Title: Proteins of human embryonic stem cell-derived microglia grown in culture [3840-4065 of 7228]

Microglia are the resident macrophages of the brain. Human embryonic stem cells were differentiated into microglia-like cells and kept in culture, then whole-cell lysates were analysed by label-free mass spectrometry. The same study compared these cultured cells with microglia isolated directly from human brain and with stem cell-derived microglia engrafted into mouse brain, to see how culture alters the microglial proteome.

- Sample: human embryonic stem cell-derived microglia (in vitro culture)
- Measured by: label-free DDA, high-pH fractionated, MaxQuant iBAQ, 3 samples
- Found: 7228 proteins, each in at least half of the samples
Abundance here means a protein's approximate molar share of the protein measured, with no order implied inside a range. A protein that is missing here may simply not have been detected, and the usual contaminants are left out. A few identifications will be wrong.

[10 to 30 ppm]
ROCK2 (Rho-associated protein kinase 2); SDR39U1 (Epimerase family protein SDR39U1).

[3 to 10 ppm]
A1BG (Alpha-1B-glycoprotein); ABCG2 (Broad substrate specificity ATP-binding cassette transporter ABCG2); ACACA (Acetyl-CoA carboxylase 1); ACE (Angiotensin-converting enzyme); AGPAT4 (1-acyl-sn-glycerol-3-phosphate acyltransferase delta); AKAP10 (A-kinase anchor protein 10, mitochondrial); ALG3 (Dol-P-Man:Man(5)GlcNAc(2)-PP-Dol alpha-1,3-mannosyltransferase); ALG6 (Dolichyl pyrophosphate Man9GlcNAc2 alpha-1,3-glucosyltransferase); AMACR (Alpha-methylacyl-CoA racemase); ANAPC7 (Anaphase-promoting complex subunit 7); ANO6 (Anoctamin-6); AP5S1 (AP-5 complex subunit sigma-1); APAF1 (Apoptotic protease-activating factor 1); APLP2 (Amyloid beta precursor like protein 2); ARHGAP10 (Rho GTPase-activating protein 10); ARHGEF40 (Rho guanine nucleotide exchange factor 40); ASCC2 (Activating signal cointegrator 1 complex subunit 2); ATG4C (Cysteine protease ATG4C); ATP2C1 (Calcium-transporting ATPase type 2C member 1); ATPAF1 (ATP synthase mitochondrial F1 complex assembly factor 1); AUH (Methylglutaconyl-CoA hydratase, mitochondrial); BAG2 (BAG family molecular chaperone regulator 2); BOP1 (Ribosome biogenesis protein BOP1); C2CD5 (C2 domain-containing protein 5); C6orf47 (Uncharacterized protein C6orf47); C8orf33 (UPF0488 protein C8orf33); CASP9 (Caspase-9); CCDC127 (Coiled-coil domain-containing protein 127).
CCDC90B (Coiled-coil domain-containing protein 90B, mitochondrial); CD101 (Immunoglobulin superfamily member 2); CD46 (Membrane cofactor protein); CDC23 (Cell division cycle protein 23 homolog); CDK7 (Cyclin-dependent kinase 7); CETN2 (Centrin-2); CHKB (Choline/ethanolamine kinase); CIAO2B (Cytosolic iron-sulfur assembly component 2B); CLCC1 (Chloride channel CLIC-like protein 1); COG2 (Conserved oligomeric Golgi complex subunit 2); COG4 (Conserved oligomeric Golgi complex subunit 4); COIL (Coilin); COQ5 (2-methoxy-6-polyprenyl-1,4-benzoquinol methylase, mitochondrial); COQ6 (Ubiquinone biosynthesis monooxygenase COQ6, mitochondrial); COX11 (Cytochrome c oxidase assembly protein COX11, mitochondrial); CPSF1 (Cleavage and polyadenylation specificity factor subunit 1); CPSF2 (Cleavage and polyadenylation specificity factor subunit 2); CROCC (Rootletin); CSF1R (Macrophage colony-stimulating factor 1 receptor); CWF19L1 (CWF19-like protein 1); DAPK3 (Death-associated protein kinase 3); DCAKD (Dephospho-CoA kinase domain-containing protein); DDX27 (Probable ATP-dependent RNA helicase DDX27); DENND1C (DENN domain-containing protein 1C); DGKZ (Diacylglycerol kinase zeta); DHODH (Dihydroorotate dehydrogenase (quinone), mitochondrial); DHRSX (Polyprenol dehydrogenase); DHX36 (ATP-dependent DNA/RNA helicase DHX36).
DNAJC1 (DnaJ homolog subfamily C member 1); DNTTIP2 (Deoxynucleotidyltransferase terminal-interacting protein 2); EARS2 (Nondiscriminating glutamyl-tRNA synthetase EARS2, mitochondrial); ECM1 (Extracellular matrix protein 1); EI24 (Etoposide-induced protein 2.4 homolog); ELP2 (Elongator complex protein 2); ELP3 (Elongator complex protein 3); ERGIC2 (Endoplasmic reticulum-Golgi intermediate compartment protein 2); FDFT1 (Squalene synthase); FES (Tyrosine-protein kinase Fes/Fps); FGD4 (FYVE, RhoGEF and PH domain-containing protein 4); FIG4 (Polyphosphoinositide phosphatase); FNDC3B (Fibronectin type III domain-containing protein 3B); GALNT6 (Polypeptide N-acetylgalactosaminyltransferase 6); GLYR1 (Cytokine-like nuclear factor N-PAC); GNA11 (Guanine nucleotide-binding protein subunit alpha-11); GNG12 (Guanine nucleotide-binding protein G(I)/G(S)/G(O) subunit gamma-12); GRWD1 (Glutamate-rich WD repeat-containing protein 1); HBS1L (HBS1-like protein); HDGFL3 (Hepatoma-derived growth factor-related protein 3); HEXIM1 (Protein HEXIM1); HMG20A (High mobility group protein 20A); HMGN4 (High mobility group nucleosome-binding domain-containing protein 4); HS3ST1 (Heparan sulfate glucosamine 3-O-sulfotransferase 1); IFIT5 (Interferon-induced protein with tetratricopeptide repeats 5); IKBKB (Inhibitor of nuclear factor kappa-B kinase subunit beta); INPP4A (Inositol polyphosphate-4-phosphatase type I A); IPO4 (Importin-4).
IREB2 (Iron-responsive element-binding protein 2); ITSN2 (Intersectin-2); JMJD7 (Bifunctional peptidase and (3S)-lysyl hydroxylase JMJD7); KCTD5 (BTB/POZ domain-containing protein KCTD5); KDM1A (Lysine-specific histone demethylase 1A); KIF1B (Kinesin-like protein KIF1B); KYAT1 (Kynurenine--oxoglutarate transaminase 1); LAMTOR5 (Ragulator complex protein LAMTOR5); LAT2 (Linker for activation of T-cells family member 2); LHPP (Phospholysine phosphohistidine inorganic pyrophosphate phosphatase); LIN7C (Protein lin-7 homolog C); LIPT2 (Octanoyl-[acyl-carrier-protein]:protein N-octanoyltransferase LIPT2, mitochondrial); LSM14B (Protein LSM14 homolog B); MAIP1 (m-AAA protease-interacting protein 1, mitochondrial); MAP2K6 (Dual specificity mitogen-activated protein kinase kinase 6); MCM6 (DNA replication licensing factor MCM6); MEAF6 (Chromatin modification-related protein MEAF6); MEAK7 (MTOR-associated protein MEAK7); MECR (Enoyl-[acyl-carrier-protein] reductase, mitochondrial); METTL16 (RNA N(6)-adenosine-methyltransferase METTL16); MFGE8 (Lactadherin); MFN2 (Mitofusin-2); MICU1 (Calcium uptake protein 1, mitochondrial); MLST8 (Target of rapamycin complex subunit LST8); MORF4L1 (Mortality factor 4-like protein 1); MRPL45 (Large ribosomal subunit protein mL45); MT-ATP8 (ATP synthase F(0) complex subunit 8); MT-ND1 (NADH-ubiquinone oxidoreductase chain 1).
MTMR12 (Myotubularin-related protein 12); MUL1 (Mitochondrial ubiquitin ligase activator of NFKB 1); NECAP1 (Adaptin ear-binding coat-associated protein 1); NKIRAS2 (NF-kappa-B inhibitor-interacting Ras-like protein 2); NOP10 (H/ACA ribonucleoprotein complex subunit 3); NXF1 (Nuclear RNA export factor 1); NXN (Nucleoredoxin); OGA (Protein O-GlcNAcase); PAK1IP1 (p21-activated protein kinase-interacting protein 1); PARN (Poly(A)-specific ribonuclease PARN); PDCD11 (Protein RRP5 homolog); PDCL (Phosducin-like protein); PDS5B (Sister chromatid cohesion protein PDS5 homolog B); PEDS1 (Plasmanylethanolamine desaturase 1); PGBD5 (PiggyBac transposable element-derived protein 5); PHKB (Phosphorylase b kinase regulatory subunit beta); PIGK (GPI-anchor transamidase); PIH1D1 (PIH1 domain-containing protein 1); PLCD1 (1-phosphatidylinositol 4,5-bisphosphate phosphodiesterase delta-1); PLXND1 (Plexin-D1); PMP2 (Myelin P2 protein); PNO1 (RNA-binding protein PNO1); PODXL (Podocalyxin); PPIG (Peptidyl-prolyl cis-trans isomerase G); PPP4R1 (Serine/threonine-protein phosphatase 4 regulatory subunit 1); PPP4R3A (Serine/threonine-protein phosphatase 4 regulatory subunit 3A); PPP6R2 (Serine/threonine-protein phosphatase 6 regulatory subunit 2); PREX1 (Phosphatidylinositol 3,4,5-trisphosphate-dependent Rac exchanger 1 protein).
PSD4 (PH and SEC7 domain-containing protein 4); PUM3 (Pumilio homolog 3); PWP2 (Periodic tryptophan protein 2 homolog); RABEP2 (Rab GTPase-binding effector protein 2); RABIF (Guanine nucleotide exchange factor MSS4); RASSF4 (Ras association domain-containing protein 4); RBM10 (RNA-binding protein 10); RBP1 (Retinol-binding protein 1); RCC1L (RCC1-like G exchanging factor-like protein); RETREG2 (Reticulophagy regulator 2); RFC3 (Replication factor C subunit 3); RFC4 (Replication factor C subunit 4); RFT1 (Man(5)GlcNAc(2)-PP-dolichol translocation protein RFT1); RIPOR1 (Rho family-interacting cell polarization regulator 1); RLIG1 (RNA ligase 1); RPF2 (Ribosome production factor 2 homolog); RSL24D1 (Probable ribosome biogenesis protein RLP24); RTF1 (RNA polymerase-associated protein RTF1 homolog); RTN4IP1 (NAD(P)H oxidoreductase RTN4IP1, mitochondrial); RTTN (Rotatin); SCRIB (Protein scribble homolog); SEPTIN3 (Neuronal-specific septin-3); SETDB1 (Histone-lysine N-methyltransferase SETDB1); SHC1 (SHC-transforming protein 1); SIGLEC10 (Sialic acid-binding Ig-like lectin 10); SKIC2 (Superkiller complex protein 2); SLC12A6 (Solute carrier family 12 member 6); SLC16A10 (Monocarboxylate transporter 10).
SLC20A1 (Sodium-dependent phosphate transporter 1); SLC26A11 (Sodium-independent sulfate anion transporter); SLC30A6 (Zinc transporter 6); SLC30A9 (Proton-coupled zinc antiporter SLC30A9, mitochondrial); SLC4A1AP (Kanadaptin); SLFN11 (Schlafen family member 11); SMYD5 (Protein-lysine N-trimethyltransferase SMYD5); SNX11 (Sorting nexin-11); SNX24 (Sorting nexin-24); SORBS3 (Vinexin); SPAST (Spastin); SPTLC2 (Serine palmitoyltransferase 2); SRGAP2 (SLIT-ROBO Rho GTPase-activating protein 2); SRPK2 (SRSF protein kinase 2); SSNA1 (Microtubule nucleation factor SSNA1); STAU2 (Double-stranded RNA-binding protein Staufen homolog 2); STX18 (Syntaxin-18); SUPT6H (Transcription elongation factor SPT6); SUPV3L1 (ATP-dependent RNA helicase SUPV3L1, mitochondrial); TBC1D17 (TBC1 domain family member 17); TERF2IP (Telomeric repeat-binding factor 2-interacting protein 1); TMEM115 (Transmembrane protein 115); TMEM222 (Transmembrane protein 222); TMPPE (Transmembrane protein with metallophosphoesterase domain); TNFRSF14 (Tumor necrosis factor receptor superfamily member 14); TOR1B (Torsin-1B); TRAPPC1 (Trafficking protein particle complex subunit 1); TRAPPC13 (Trafficking protein particle complex subunit 13).
TRAPPC8 (Trafficking protein particle complex subunit 8); TRAPPC9 (Trafficking protein particle complex subunit 9); TRIM26 (Tripartite motif-containing protein 26); TRIOBP (TRIO and F-actin-binding protein); TTC4 (Tetratricopeptide repeat protein 4); TXNIP (Thioredoxin-interacting protein); UBE2O ((E3-independent) E2 ubiquitin-conjugating enzyme); UBE4B (Ubiquitin conjugation factor E4 B); UBXN7 (UBX domain-containing protein 7); UNC119 (Protein unc-119 homolog A); UPF3B (Regulator of nonsense transcripts 3B); URI1 (Unconventional prefoldin RPB5 interactor 1); UTP14A (U3 small nucleolar RNA-associated protein 14 homolog A); UTP15 (U3 small nucleolar RNA-associated protein 15 homolog); UTP18 (U3 small nucleolar RNA-associated protein 18 homolog); UXS1 (UDP-glucuronic acid decarboxylase 1); VCPIP1 (Deubiquitinating protein VCPIP1); XRCC1 (DNA repair protein XRCC1); YIPF1 (Protein YIPF1); YME1L1 (ATP-dependent zinc metalloprotease YME1L1); ZC3H14 (Zinc finger CCCH domain-containing protein 14); ZC3H6 (Zinc finger CCCH domain-containing protein 6); ZDHHC5 (Palmitoyltransferase ZDHHC5); ZFAND2B (AN1-type zinc finger protein 2B); ZNF787 (Zinc finger protein 787); ZNRF2 (E3 ubiquitin-protein ligase ZNRF2); ZPR1 (Zinc finger protein ZPR1); ZZEF1 (Zinc finger ZZ-type and EF-hand domain-containing protein 1).